chia.6, chitinase, Danio rerio

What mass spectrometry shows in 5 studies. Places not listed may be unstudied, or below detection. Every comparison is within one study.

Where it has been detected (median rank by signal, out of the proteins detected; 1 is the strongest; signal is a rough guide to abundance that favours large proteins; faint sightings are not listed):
gastrointestinal tract	no. 57 of 1700 (1 study)
liver	no. 2400 of 5200 (1 study)
atrium	no. 3000 of 5300 (1 study)
embryo	no. 2600 of 3800 (1 study)

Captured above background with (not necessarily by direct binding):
AHA-labeled (4 mM, 48 h) vs unlabeled control, in BONCAT (DBCO-agarose click) pull-downs from whole zebrafish larvae: 15× (n=3)